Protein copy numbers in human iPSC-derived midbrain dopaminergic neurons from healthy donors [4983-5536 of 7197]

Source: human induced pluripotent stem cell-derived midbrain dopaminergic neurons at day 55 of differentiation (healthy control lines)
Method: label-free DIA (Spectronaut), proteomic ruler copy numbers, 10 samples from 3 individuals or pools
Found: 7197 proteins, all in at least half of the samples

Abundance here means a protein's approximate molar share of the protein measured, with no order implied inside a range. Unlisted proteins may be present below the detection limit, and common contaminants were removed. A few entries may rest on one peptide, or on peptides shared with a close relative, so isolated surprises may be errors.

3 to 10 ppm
AATF, Protein AATF
ABCD2, ATP-binding cassette sub-family D member 2
ABLIM1, Actin-binding LIM protein 1
ACHE, Acetylcholinesterase
ACTR8, Actin-related protein 8
ACVR1, Activin receptor type-1
ACVR2A, Activin receptor type-2A
ACVR2B, Activin receptor type-2B
ADAT3, Probable inactive tRNA-specific adenosine deaminase-like protein 3
ADGRL2, Adhesion G protein-coupled receptor L2
AKT2, RAC-beta serine/threonine-protein kinase
ALG6, Dolichyl pyrophosphate Man9GlcNAc2 alpha-1,3-glucosyltransferase
ALG8, Dolichyl pyrophosphate Glc1Man9GlcNAc2 alpha-1,3-glucosyltransferase
ANAPC7, Anaphase-promoting complex subunit 7
ANK3, Ankyrin-3
ANKRD13A, Ankyrin repeat domain-containing protein 13A
AP5M1, AP-5 complex subunit mu-1
AP5S1, AP-5 complex subunit sigma-1
APBA1, Amyloid-beta A4 precursor protein-binding family A member 1
ARFGEF1, Brefeldin A-inhibited guanine nucleotide-exchange protein 1
ARHGAP21, Rho GTPase-activating protein 21
ARHGAP23, Rho GTPase-activating protein 23
ARHGAP44, Rho GTPase-activating protein 44
ARHGEF18, Rho guanine nucleotide exchange factor 18
ARID1B, AT-rich interactive domain-containing protein 1B
ARSK, Arylsulfatase K
ASL, Argininosuccinate lyase
ATF2, Cyclic AMP-dependent transcription factor ATF-2
ATG13, Autophagy-related protein 13
ATG9A, Autophagy-related protein 9A
ATL3, Atlastin-3
ATXN2, Ataxin-2
BBS1, BBSome complex member BBS1
BCAS3, BCAS3 microtubule associated cell migration factor
BCR, Breakpoint cluster region protein
BEND5, BEN domain-containing protein 5
BHMT, Betaine--homocysteine S-methyltransferase 1
BID, BH3-interacting domain death agonist
BRAP, BRCA1-associated protein
BRD7, Bromodomain-containing protein 7
C1QL1, C1q-related factor
C5orf22, UPF0489 protein C5orf22
C6orf47, Uncharacterized protein C6orf47
C6orf89, Bombesin receptor-activated protein C6orf89
C9orf72, Guanine nucleotide exchange factor C9orf72
CAMSAP1, Calmodulin-regulated spectrin-associated protein 1
CANT1, Soluble calcium-activated nucleotidase 1
CARMIL3, Capping protein, Arp2/3 and myosin-I linker protein 3
CBX4, E3 SUMO-protein ligase CBX4
CC2D1A, Coiled-coil and C2 domain-containing protein 1A
CCDC177, Coiled-coil domain-containing protein 177
CCDC9, Coiled-coil domain-containing protein 9
CCDC91, Coiled-coil domain-containing protein 91
CCN1, CCN family member 1
CCP110, Centriolar coiled-coil protein of 110 kDa
CD99, CD99 antigen
CDC27, Cell division cycle protein 27 homolog
CDC42BPA, Serine/threonine-protein kinase MRCK alpha
CDK14, Cyclin-dependent kinase 14
CDKAL1, Threonylcarbamoyladenosine tRNA methylthiotransferase
CDKN2D, Cyclin-dependent kinase 4 inhibitor D
CELF5, CUGBP Elav-like family member 5
CEP120, Centrosomal protein of 120 kDa
CEP43, Centrosomal protein 43
CEP44, Centrosomal protein of 44 kDa
CEP97, Centrosomal protein of 97 kDa
CERK, Ceramide kinase
CERS4, Ceramide synthase 4
CHEK2, Serine/threonine-protein kinase Chk2
CHST6, Carbohydrate sulfotransferase 6
CHUK, Inhibitor of nuclear factor kappa-B kinase subunit alpha
CIAO3, Cytosolic iron-sulfur assembly component 3
CIZ1, Cip1-interacting zinc finger protein
CLK3, Dual specificity protein kinase CLK3
CLUAP1, Clusterin-associated protein 1
CLYBL, Citramalyl-CoA lyase, mitochondrial
COG1, Conserved oligomeric Golgi complex subunit 1
COG2, Conserved oligomeric Golgi complex subunit 2
COLEC12, Collectin-12
COMMD8, COMM domain-containing protein 8
COQ8B, Atypical kinase COQ8B, mitochondrial
COX15, Heme A synthase COX15
COX18, Cytochrome c oxidase assembly protein COX18, mitochondrial
CPXM1, Probable carboxypeptidase X1
CSNK1G2, Casein kinase I isoform gamma-2
CTDP1, RNA polymerase II subunit A C-terminal domain phosphatase
CTSZ, Cathepsin Z
CTU1, Cytoplasmic tRNA 2-thiolation protein 1
CTU2, Cytoplasmic tRNA 2-thiolation protein 2
CUL4A, Cullin-4A
CUL9, Cullin-9
CUX1, Homeobox protein cut-like 1
CYP20A1, Cytochrome P450 20A1
DAB1, Disabled homolog 1
DAB2IP, Disabled homolog 2-interacting protein
DACH1, Dachshund homolog 1
DAGLB, Diacylglycerol lipase-beta
DAXX, Death domain-associated protein 6
DCAF11, DDB1- and CUL4-associated factor 11
DCAF13, DDB1- and CUL4-associated factor 13
DCP1B, mRNA-decapping enzyme 1B
DCUN1D4, DCN1-like protein 4
DDX52, Probable ATP-dependent RNA helicase DDX52
DDX54, ATP-dependent RNA helicase DDX54
DGAT1, Diacylglycerol O-acyltransferase 1
DHX16, Pre-mRNA-splicing factor ATP-dependent RNA helicase DHX16
DHX36, ATP-dependent DNA/RNA helicase DHX36
DHX38, Pre-mRNA-splicing factor ATP-dependent RNA helicase PRP16
DHX40, Probable ATP-dependent RNA helicase DHX40
DMAC2, Distal membrane-arm assembly complex protein 2
DNAJC25, DnaJ homolog subfamily C member 25
DNER, Delta and Notch-like epidermal growth factor-related receptor
DPP9, Dipeptidyl peptidase 9
DUSP22, Dual specificity protein phosphatase 22
DVL1, Segment polarity protein dishevelled homolog DVL-1
DVL2, Segment polarity protein dishevelled homolog DVL-2
DYNC2LI1, Cytoplasmic dynein 2 light intermediate chain 1
EAPP, E2F-associated phosphoprotein
EHMT2, Histone-lysine N-methyltransferase EHMT2
ELAC2, Zinc phosphodiesterase ELAC protein 2
ELAPOR1, Endosome/lysosome-associated apoptosis and autophagy regulator 1
ELAPOR2, Endosome/lysosome-associated apoptosis and autophagy regulator family member 2
ELOA, Elongin-A
ENGASE, Cytosolic endo-beta-N-acetylglucosaminidase
EPHA3, Ephrin type-A receptor 3
EPS15, Epidermal growth factor receptor substrate 15
ERC2, ERC protein 2
EXOG, Nuclease EXOG, mitochondrial
EXOSC10, Exosome complex component 10
EXTL3, Exostosin-like 3
FAM117B, Protein FAM117B
FAM204A, Protein FAM204A
FAM219A, Protein FAM219A
FAM234A, Protein FAM234A
FAM53C, Protein FAM53C
FASTKD5, FAST kinase domain-containing protein 5, mitochondrial
FBLIM1, Filamin-binding LIM protein 1
FBLN1, Fibulin-1
FBXL19, F-box/LRR-repeat protein 19
FBXO42, F-box only protein 42
FCSK, L-fucose kinase
FERRY3, Ferry endosomal RAB5 effector complex subunit 3
FEZ2, Fasciculation and elongation protein zeta-2
FHIP2A, FHF complex subunit HOOK interacting protein 2A
FHIP2B, FHF complex subunit HOOK-interacting protein 2B
FIZ1, Flt3-interacting zinc finger protein 1
FJX1, Four-jointed box protein 1
FKBPL, FK506-binding protein-like
FLCN, Folliculin
FOXA1, Hepatocyte nuclear factor 3-alpha
FRMD5, FERM domain-containing protein 5
FZD3, Frizzled-3
GAB2, GRB2-associated-binding protein 2
GAD2, Glutamate decarboxylase 2
GATAD1, GATA zinc finger domain-containing protein 1
GATM, Glycine amidinotransferase, mitochondrial
GDAP2, Ganglioside-induced differentiation-associated protein 2
GDPD2, Glycerophosphoinositol inositolphosphodiesterase GDPD2
GEMIN5, Gem-associated protein 5
GFM2, Ribosome-releasing factor 2, mitochondrial
GGA2, ADP-ribosylation factor-binding protein GGA2
GGCX, Vitamin K-dependent gamma-carboxylase
GHDC, GH3 domain-containing protein
GMEB1, Glucocorticoid modulatory element-binding protein 1
GMIP, GEM-interacting protein
GNL2, Nucleolar GTP-binding protein 2
GOLGA3, Golgin subfamily A member 3
GOLIM4, Golgi integral membrane protein 4
GPALPP1, GPALPP motifs-containing protein 1
GPR50, Melatonin-related receptor
GPRASP2, G-protein coupled receptor-associated sorting protein 2
GRIP1, Glutamate receptor-interacting protein 1
GSTCD, Glutathione S-transferase C-terminal domain-containing protein
GTF3C3, General transcription factor 3C polypeptide 3
GTPBP3, 5-taurinomethyluridine-[tRNA] synthase subunit GTPB3, mitochondrial
GUCY1B1, Guanylate cyclase soluble subunit beta-1
HACL1, 2-hydroxyacyl-CoA lyase 1
HAUS2, HAUS augmin-like complex subunit 2
HAUS4, HAUS augmin-like complex subunit 4
HERC4, Probable E3 ubiquitin-protein ligase HERC4
HEXIM2, Protein HEXIM2
HIRIP3, HIRA-interacting protein 3
HMBOX1, Homeobox-containing protein 1
ID4, DNA-binding protein inhibitor ID-4
IFT140, Intraflagellar transport protein 140 homolog
IGF2R, Cation-independent mannose-6-phosphate receptor
IGFBP7, Insulin-like growth factor-binding protein 7
IGFBPL1, Insulin-like growth factor-binding protein-like 1
IKBKG, NF-kappa-B essential modulator
IMPDH1, Inosine-5'-monophosphate dehydrogenase 1
INF2, Inverted formin-2
INPP1, Inositol polyphosphate 1-phosphatase
INPP5F, Phosphatidylinositide phosphatase SAC2
INTS14, Integrator complex subunit 14
INTS3, Integrator complex subunit 3
IPO11, Importin-11
IPO13, Importin-13
IQGAP2, Ras GTPase-activating-like protein IQGAP2
IRF2BP1, Interferon regulatory factor 2-binding protein 1
ITCH, E3 ubiquitin-protein ligase Itchy homolog
ITGA7, Integrin alpha-7
IVNS1ABP, Influenza virus NS1A-binding protein
KALRN, Kalirin
KBTBD2, Kelch repeat and BTB domain-containing protein 2
KCTD10, BTB/POZ domain-containing adapter for CUL3-mediated RhoA degradation protein 3
KCTD7, BTB/POZ domain-containing protein KCTD7
KDM1B, Lysine-specific histone demethylase 2
KDM3B, Lysine-specific demethylase 3B
KDM4A, Lysine-specific demethylase 4A
KDM4B, Lysine-specific demethylase 4B
KIF13B, Kinesin-like protein KIF13B
KNOP1, Lysine-rich nucleolar protein 1
KTI12, Protein KTI12 homolog
L3HYPDH, Trans-3-hydroxy-L-proline dehydratase
LENG1, Leukocyte receptor cluster member 1
LIG1, DNA ligase 1
LIMCH1, LIM and calponin homology domains-containing protein 1
LIPG, Endothelial lipase
LPCAT2, Lysophosphatidylcholine acyltransferase 2
LRCH1, Leucine-rich repeat and calponin homology domain-containing protein 1
LRP8, Low-density lipoprotein receptor-related protein 8
LRRC17, Leucine-rich repeat-containing protein 17
LRRC49, Leucine-rich repeat-containing protein 49
LYN, Tyrosine-protein kinase Lyn
MACF1, Microtubule-actin cross-linking factor 1, isoforms 1/2/3/4/5
MAGED1, Melanoma-associated antigen D1
MANBA, Beta-mannosidase
MAP3K20, Mitogen-activated protein kinase kinase kinase 20
MAP7, Ensconsin
MAPDA, N6-Methyl-AMP deaminase
MAU2, MAU2 chromatid cohesion factor homolog
MB21D2, Nucleotidyltransferase MB21D2
MBD2, Methyl-CpG-binding domain protein 2
MBOAT2, Membrane-bound glycerophospholipid O-acyltransferase 2
MCUR1, Mitochondrial calcium uniporter regulator 1
ME3, NADP-dependent malic enzyme, mitochondrial
MED19, Mediator of RNA polymerase II transcription subunit 19
MED25, Mediator of RNA polymerase II transcription subunit 25
MED27, Mediator of RNA polymerase II transcription subunit 27
MEPCE, 7SK snRNA methylphosphate capping enzyme
METAP2, Methionine aminopeptidase 2
METTL15, 12S rRNA N(4)-cytidine methyltransferase METTL15
METTL17, Ribosome assembly protein METTL17, mitochondrial
METTL2A, tRNA N(3)-cytidine methyltransferase METTL2A
MEX3C, RNA-binding E3 ubiquitin-protein ligase MEX3C
MFN1, Mitofusin-1
MICU1, Calcium uptake protein 1, mitochondrial
MICU2, Calcium uptake protein 2, mitochondrial
MKRN1, E3 ubiquitin-protein ligase makorin-1
MOSPD3, Motile sperm domain-containing protein 3
MRNIP, MRN complex-interacting protein
MRPS30, Large ribosomal subunit protein mL65
MRS2, Magnesium transporter MRS2 homolog, mitochondrial
MRTFB, Myocardin-related transcription factor B
MSL1, Male-specific lethal 1 homolog
MT-ND5, NADH-ubiquinone oxidoreductase chain 5
MTA3, Metastasis-associated protein MTA3
MTG1, Mitochondrial ribosome-associated GTPase 1
MTHFD2, Bifunctional methylenetetrahydrofolate dehydrogenase/cyclohydrolase, mitochondrial
MTMR6, Phosphatidylinositol-3,5-bisphosphate 3-phosphatase MTMR6
MTPAP, Poly(A) RNA polymerase, mitochondrial
MUL1, Mitochondrial ubiquitin ligase activator of NFKB 1
MYO1C, Unconventional myosin-Ic
MYT1, Myelin transcription factor 1
N4BP1, NEDD4-binding protein 1
NAB1, NGFI-A-binding protein 1
NACAD, NAC-alpha domain-containing protein 1
NDE1, Nuclear distribution protein nudE homolog 1
NDUFAF6, NADH dehydrogenase (ubiquinone) complex I, assembly factor 6
NEO1, Neogenin
NFYA, Nuclear transcription factor Y subunit alpha
NMNAT3, Nicotinamide/nicotinic acid mononucleotide adenylyltransferase 3
NOB1, RNA-binding protein NOB1
NOC2L, Nucleolar complex protein 2 homolog
NOC4L, Nucleolar complex protein 4 homolog
NOL9, Polynucleotide 5'-hydroxyl-kinase NOL9
NOP9, Nucleolar protein 9
NPRL2, GATOR1 complex protein NPRL2
NR2C2, Nuclear receptor subfamily 2 group C member 2
NRBF2, Nuclear receptor-binding factor 2
NRP1, Neuropilin-1
NRP2, Neuropilin-2
NSMCE3, Non-structural maintenance of chromosomes element 3 homolog
NSUN6, tRNA (cytosine(72)-C(5))-methyltransferase NSUN6
NUB1, NEDD8 ultimate buster 1
NUDT19, Acyl-coenzyme A diphosphatase NUDT19
NUP214, Nuclear pore complex protein Nup214
NUP42, Nucleoporin NUP42
OGFOD3, 2-oxoglutarate and iron-dependent oxygenase domain-containing protein 3
OLFM1, Noelin
ORC2, Origin recognition complex subunit 2
ORC4, Origin recognition complex subunit 4
ORC5, Origin recognition complex subunit 5
OXSM, 3-oxoacyl-[acyl-carrier-protein] synthase, mitochondrial
P2RX4, P2X purinoceptor 4
P3H4, Endoplasmic reticulum protein SC65
PALS1, Protein PALS1
PAM, Peptidyl-glycine alpha-amidating monooxygenase
PANK2, Pantothenate kinase 2, mitochondrial
PBX3, Pre-B-cell leukemia transcription factor 3
PCDH1, Protocadherin-1
PCDH7, Protocadherin-7
PCDHB8, Protocadherin beta-8
PCDHGB4, Protocadherin gamma-B4
PCGF1, Polycomb group RING finger protein 1
PCSK1, Neuroendocrine convertase 1
PDE4DIP, Myomegalin
PEX12, Peroxisome assembly protein 12
PGK2, Phosphoglycerate kinase 2
PGS1, CDP-diacylglycerol--glycerol-3-phosphate 3-phosphatidyltransferase, mitochondrial
PHKB, Phosphorylase b kinase regulatory subunit beta
PHYH, Phytanoyl-CoA dioxygenase, peroxisomal
PHYHIP, Phytanoyl-CoA hydroxylase-interacting protein
PIP4K2C, Phosphatidylinositol 5-phosphate 4-kinase type-2 gamma
PJA2, E3 ubiquitin-protein ligase Praja-2
PKN2, Serine/threonine-protein kinase N2
PLA2G6, 85/88 kDa calcium-independent phospholipase A2
PLCB3, 1-phosphatidylinositol 4,5-bisphosphate phosphodiesterase beta-3
PLEKHA1, Pleckstrin homology domain-containing family A member 1
PLEKHA6, Pleckstrin homology domain-containing family A member 6
PLTP, Phospholipid transfer protein
PLXNB1, Plexin-B1
PNISR, Arginine/serine-rich protein PNISR
POLD1, DNA polymerase delta catalytic subunit
POLD2, DNA polymerase delta subunit 2
POLD3, DNA polymerase delta subunit 3
POLI, DNA polymerase iota
POLR1E, DNA-directed RNA polymerase I subunit RPA49
POLR1G, DNA-directed RNA polymerase I subunit RPA34
POLR3A, DNA-directed RNA polymerase III subunit RPC1
POLR3D, DNA-directed RNA polymerase III subunit RPC4
POP1, Ribonucleases P/MRP protein subunit POP1
PPAN, Suppressor of SWI4 1 homolog
PPIE, Peptidyl-prolyl cis-trans isomerase E
PPIL2, RING-type E3 ubiquitin-protein ligase PPIL2
PPIP5K1, Inositol hexakisphosphate and diphosphoinositol-pentakisphosphate kinase 1
PPP1R16A, Protein phosphatase 1 regulatory subunit 16A
PPP2R5A, Serine/threonine-protein phosphatase 2A 56 kDa regulatory subunit alpha isoform
PRICKLE2, Prickle-like protein 2
PRKAB2, 5'-AMP-activated protein kinase subunit beta-2
PRKCB, Protein kinase C beta type
PRKD2, Serine/threonine-protein kinase D2
PRMT3, Protein arginine N-methyltransferase 3
PROS1, Vitamin K-dependent protein S
PRPF18, Pre-mRNA-splicing factor 18
PRRC2A, Protein PRRC2A
PSMB8, Proteasome subunit beta type-8
PSME4, Proteasome activator complex subunit 4
PTPN5, Tyrosine-protein phosphatase non-receptor type 5
PTPRA, Receptor-type tyrosine-protein phosphatase alpha
PTPRZ1, Receptor-type tyrosine-protein phosphatase zeta
PUM3, Pumilio homolog 3
PUS7, Pseudouridylate synthase 7 homolog
PWP2, Periodic tryptophan protein 2 homolog
PXDN, Peroxidasin homolog
PXK, PX domain-containing protein kinase-like protein
PXN, Paxillin
PYGM, Glycogen phosphorylase, muscle form
PYGO2, Pygopus homolog 2
QRICH1, Transcriptional regulator QRICH1
QRSL1, Glutamyl-tRNA(Gln) amidotransferase subunit A, mitochondrial
R3HCC1, R3H and coiled-coil domain-containing protein 1
RAB11FIP2, Rab11 family-interacting protein 2
RAB20, Ras-related protein Rab-20
RAB36, Ras-related protein Rab-36
RAI14, Ankycorbin
RALBP1, RalA-binding protein 1
RALGPS2, Ras-specific guanine nucleotide-releasing factor RalGPS2
RASA4, Ras GTPase-activating protein 4
RB1, Retinoblastoma-associated protein
RBCK1, RanBP-type and C3HC4-type zinc finger-containing protein 1
RBM27, RNA-binding protein 27
RBM45, RNA-binding protein 45
RCCD1, RCC1 domain-containing protein 1
REEP4, Receptor expression-enhancing protein 4
REPS1, RalBP1-associated Eps domain-containing protein 1
RETSAT, All-trans-retinol 13,14-reductase
REXO4, RNA exonuclease 4
RFX2, DNA-binding protein RFX2
RGL2, Ral guanine nucleotide dissociation stimulator-like 2
RIC8B, Chaperone Ric-8B
RINT1, RAD50-interacting protein 1
RIOK3, Serine/threonine-protein kinase RIO3
RMC1, Regulator of MON1-CCZ1 complex
RND2, Rho-related GTP-binding protein RhoN
RNF150, RING finger protein 150
RNF170, E3 ubiquitin-protein ligase RNF170
RNF181, E3 ubiquitin-protein ligase RNF181
ROCK2, Rho-associated protein kinase 2
RPAP1, RNA polymerase II-associated protein 1
RPF2, Ribosome production factor 2 homolog
RPP25, Ribonuclease P protein subunit p25
RPRD2, Regulation of nuclear pre-mRNA domain-containing protein 2
RPS6KA2, Ribosomal protein S6 kinase alpha-2
RPUSD3, Mitochondrial mRNA pseudouridine synthase RPUSD3
RRM2, Ribonucleoside-diphosphate reductase subunit M2
RRP7A, Ribosomal RNA-processing protein 7 homolog A
RSF1, Remodeling and spacing factor 1
RSPH9, Radial spoke head protein 9 homolog
RSRC1, Serine/Arginine-related protein 53
RXRB, Retinoic acid receptor RXR-beta
SAMD4B, Protein Smaug homolog 2
SCAF1, Splicing factor, arginine/serine-rich 19
SCAF8, SR-related and CTD-associated factor 8
SCML2, Sex comb on midleg-like protein 2
SDAD1, Protein SDA1 homolog
SDE2, Splicing regulator SDE2
SDHAF2, Succinate dehydrogenase assembly factor 2, mitochondrial
SEC14L2, SEC14-like protein 2
SELENOO, Protein adenylyltransferase SelO, mitochondrial
SEMA4D, Semaphorin-4D
SETD7, Histone-lysine N-methyltransferase SETD7
SGCB, Beta-sarcoglycan
SGIP1, SH3-containing GRB2-like protein 3-interacting protein 1
SH2B1, SH2B adapter protein 1
SH2D3C, SH2 domain-containing protein 3C
SH2D5, SH2 domain-containing protein 5
SH3BP5L, SH3 domain-binding protein 5-like
SHB, SH2 domain-containing adapter protein B
SHD, SH2 domain-containing adapter protein D
SHROOM2, Protein Shroom2
SLC17A5, Sialin
SLC25A23, Mitochondrial adenyl nucleotide antiporter SLC25A23
SLC25A40, Mitochondrial glutathione transporter SLC25A40
SLC25A44, Solute carrier family 25 member 44
SLC33A1, Acetyl-coenzyme A transporter 1
SLC38A1, Sodium-coupled neutral amino acid symporter 1
SLC38A7, Sodium-coupled neutral amino acid transporter 7
SLC4A1AP, Kanadaptin
SLC6A8, Sodium- and chloride-dependent creatine transporter 1
SLC8A1, Sodium/calcium exchanger 1
SMARCD2, SWI/SNF-related matrix-associated actin-dependent regulator of chromatin subfamily D member 2
SMC2, Structural maintenance of chromosomes protein 2
SMCHD1, Structural maintenance of chromosomes flexible hinge domain-containing protein 1
SMG8, Nonsense-mediated mRNA decay factor SMG8
SMIM8, Small integral membrane protein 8
SNAP23, Synaptosomal-associated protein 23
SNX18, Sorting nexin-18
SNX24, Sorting nexin-24
SOD3, Extracellular superoxide dismutase [Cu-Zn]
SORBS2, Sorbin and SH3 domain-containing protein 2
SORBS3, Vinexin
SORCS2, VPS10 domain-containing receptor SorCS2
SOS1, Son of sevenless homolog 1
SOX3, Transcription factor SOX-3
SPATA18, Mitochondria-eating protein
SPG7, Mitochondrial inner membrane m-AAA protease component paraplegin
SPIN3, Spindlin-3
SPINDOC, Spindlin interactor and repressor of chromatin-binding protein
SPIRE1, Protein spire homolog 1
SPTBN2, Spectrin beta chain, non-erythrocytic 2
SRPK1, SRSF protein kinase 1
ST7, Suppressor of tumorigenicity 7 protein
STARD3, StAR-related lipid transfer protein 3
STK33, Serine/threonine-protein kinase 33
SUGP1, SURP and G-patch domain-containing protein 1
SUPT7L, STAGA complex 65 subunit gamma
SURF2, Surfeit locus protein 2
SWAP70, Switch-associated protein 70
SYNRG, Synergin gamma
TACC1, Transforming acidic coiled-coil-containing protein 1
TAF5L, TAF5-like RNA polymerase II p300/CBP-associated factor-associated factor 65 kDa subunit 5L
TBC1D22A, TBC1 domain family member 22A
TBC1D5, TBC1 domain family member 5
TBK1, Serine/threonine-protein kinase TBK1
TBL1XR1, F-box-like/WD repeat-containing protein TBL1XR1
TDP1, Tyrosyl-DNA phosphodiesterase 1
TDP2, Tyrosyl-DNA phosphodiesterase 2
TECPR1, Tectonin beta-propeller repeat-containing protein 1
TELO2, Telomere length regulation protein TEL2 homolog
THSD7A, Thrombospondin type-1 domain-containing protein 7A
TM9SF1, Transmembrane 9 superfamily member 1
TMCC1, Transmembrane and coiled-coil domains protein 1
TMED3, Transmembrane emp24 domain-containing protein 3
TMEM169, Transmembrane protein 169
TMEM181, Transmembrane protein 181
TNIK, TRAF2 and NCK-interacting protein kinase
TOE1, Target of EGR1 protein 1
TOX2, TOX high mobility group box family member 2
TPGS1, Tubulin polyglutamylase complex subunit 1
TRAF2, TNF receptor-associated factor 2
TRAPPC12, Trafficking protein particle complex subunit 12
TRAPPC9, Trafficking protein particle complex subunit 9
TRIM24, Transcription intermediary factor 1-alpha
TRIM25, E3 ubiquitin/ISG15 ligase TRIM25
TRIM33, E3 ubiquitin-protein ligase TRIM33
TRIM46, Tripartite motif-containing protein 46
TRIP10, Cdc42-interacting protein 4
TRIP12, E3 ubiquitin-protein ligase TRIP12
TRIP13, Pachytene checkpoint protein 2 homolog
TRIP4, Activating signal cointegrator 1
TRIP6, Thyroid receptor-interacting protein 6
TRMT1, tRNA (guanine(26)-N(2))-dimethyltransferase
TSPYL1, Testis-specific Y-encoded-like protein 1
TTC7B, Tetratricopeptide repeat protein 7B
TTL, Tubulin--tyrosine ligase
TXLNB, Beta-taxilin
TXLNG, Gamma-taxilin
UBE2E3, Ubiquitin-conjugating enzyme E2 E3
UBE4B, Ubiquitin conjugation factor E4 B
UBP1, Upstream-binding protein 1
UBR4, E3 ubiquitin-protein ligase UBR4
UEVLD, Ubiquitin-conjugating enzyme E2 variant 3
UGCG, Ceramide glucosyltransferase
ULK3, Serine/threonine-protein kinase ULK3
UNC13B, Protein unc-13 homolog B
USP30, Ubiquitin carboxyl-terminal hydrolase 30
USP46, Ubiquitin carboxyl-terminal hydrolase 46
USP48, Ubiquitin carboxyl-terminal hydrolase 48
UTP15, U3 small nucleolar RNA-associated protein 15 homolog
UTP3, Something about silencing protein 10
VANGL1, Vang-like protein 1
VARS2, Valine--tRNA ligase, mitochondrial
VAV2, Guanine nucleotide exchange factor VAV2
VPS37C, Vacuolar protein sorting-associated protein 37C
WASHC5, WASH complex subunit 5
WDR74, WD repeat-containing protein 74
WDR91, WD repeat-containing protein 91
WDTC1, WD and tetratricopeptide repeats protein 1
WNT4, Protein Wnt-4
WNT7A, Protein Wnt-7a
WWOX, WW domain-containing oxidoreductase
XAB2, Pre-mRNA-splicing factor SYF1
XPA, DNA repair protein complementing XP-A cells
XPC, DNA repair protein complementing XP-C cells
YTHDF1, YTH domain-containing family protein 1
ZC3H4, Zinc finger CCCH domain-containing protein 4
ZFYVE1, Zinc finger FYVE domain-containing protein 1
ZFYVE27, Protrudin
ZKSCAN1, Zinc finger protein with KRAB and SCAN domains 1
ZMYM2, Zinc finger MYM-type protein 2
ZNF219, Zinc finger protein 219
ZNF24, Zinc finger protein 24
ZNF598, E3 ubiquitin-protein ligase ZNF598
ZNF618, Zinc finger protein 618
ZNF622, Cytoplasmic 60S subunit biogenesis factor ZNF622
ZNF638, Zinc finger protein 638
ZNF687, Zinc finger protein 687
ZNF830, Zinc finger protein 830
ZNHIT2, Zinc finger HIT domain-containing protein 2
ZYG11B, Protein zyg-11 homolog B

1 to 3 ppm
ANKRD28, Serine/threonine-protein phosphatase 6 regulatory ankyrin repeat subunit A
ARMH3, Armadillo-like helical domain-containing protein 3
CASP9, Caspase-9
CENPE, Centromere-associated protein E
FBXO6, F-box only protein 6
FLRT3, Leucine-rich repeat transmembrane protein FLRT3
ITPK1, Inositol-tetrakisphosphate 1-kinase
LIAS, Lipoyl synthase, mitochondrial
MEIS1/MEIS2, Homeobox protein Meis1
PEX19, Peroxisomal biogenesis factor 19
PRRC2C, Protein PRRC2C
QSOX2, Sulfhydryl oxidase 2
WDR11, WD repeat-containing protein 11